# DLAT (Dihydrolipoyllysine-residue acetyltransferase component of pyruvate dehydrogenase complex), Bos taurus

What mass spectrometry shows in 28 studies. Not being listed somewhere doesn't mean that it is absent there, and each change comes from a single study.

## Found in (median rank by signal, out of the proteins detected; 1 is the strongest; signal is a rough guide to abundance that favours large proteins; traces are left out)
- 8-12 cell embryo; rank 120 of 1600 (1 study)
- embryo; rank 120 of 1700 (1 study)
- 4-6 cell embryo; rank 140 of 1600 (1 study)
- kidney; rank 330 of 5200 (1 study)
- sperm; rank 210 of 1700 (3 studies, 120 to 230)
- myoblasts; rank 380 of 4800 (1 study)
- longissimus thoracis muscle; rank 140 of 600 (1 study)
- skeletal muscle; rank 210 of 940 (1 study)
- blastocyst; rank 320 of 2200 (2 studies, 270 to 380)
- granulosa cells; rank 480 of 4100 (1 study)
- MDBK cells (Bos taurus with Caprine alphaherpesvirus 1); rank 420 of 3100 (1 study)
- MDBK cells; rank 440 of 3100 (1 study)
- cerebral cortex; rank 330 of 1200 (1 study)
- arcuate nucleus; rank 660 of 4300 (1 study)
- oocytes; rank 270 of 700 (2 studies, 200 to 350)
- anterior pituitary; rank 890 of 3800 (1 study)
- rumen epithelium; rank 860 of 3000 (1 study)
- submandibular gland; rank 930 of 3100 (1 study)
- cumulus cells; rank 770 of 2100 (1 study)
- corpus luteum; rank 740 of 1700 (1 study)
- testis; rank 1200 of 4400 (1 study)
- milk somatic cells; rank 890 of 1500 (1 study)
- peripheral blood lymphocytes; rank 1000 of 1900 (1 study)

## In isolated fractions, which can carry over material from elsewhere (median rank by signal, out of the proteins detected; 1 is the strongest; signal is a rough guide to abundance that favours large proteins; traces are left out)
- heart, mitochondria; rank 79 of 3500 (1 study)
- liver, membranes; rank 190 of 1000 (1 study)
- rod outer segments, membranes; rank 490 of 2900 (1 study)

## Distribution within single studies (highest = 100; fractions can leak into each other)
- oviduct decellularized extracellular matrix 100, ovarian cortex decellularized extracellular matrix 81, endometrium decellularized extracellular matrix 47, ovarian medulla decellularized extracellular matrix 37

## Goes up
- corpus luteum of German Fleckvieh dairy cows | pregnancy month >7 vs month 1-2 | 2.4-fold (n=8)
- primary bovine myoblast lines derived from skeletal muscle and expanded in culture | conventional differentiation medium vs undifferentiated myoblasts in myoblast medium | 1.4-fold (n=2)

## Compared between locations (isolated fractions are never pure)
- Bos taurus decellularized extracellular matrix | endometrium vs oviduct | 1.7-fold lower (n=10)